== Gallus gallus Uncharacterized protein (GCDH) ==

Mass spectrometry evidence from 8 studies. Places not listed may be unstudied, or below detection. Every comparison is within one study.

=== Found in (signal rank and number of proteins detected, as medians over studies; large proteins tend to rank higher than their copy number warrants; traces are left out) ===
- liver	rank 260 of 3300 (2 studies, 240 to 270)
- chondrogenic micromass culture	rank 1000 of 5900 (1 study)
- midbrain	rank 1600 of 5800 (1 study)
- brain	rank 1800 of 6300 (1 study)
- DT40 cells	rank 2700 of 5100 (2 studies, 1800 to 3700)

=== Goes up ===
- chondrogenic micromass cultures from chicken embryonic limb bud chondroprogenitor cells | day 6 vs day 1 of chondrogenic culture | 2.1x (n=3)

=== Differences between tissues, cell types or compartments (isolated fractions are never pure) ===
- Gallus gallus embryo cells | migrasomes (trypsin) vs cell body | 1.8x higher (n=2)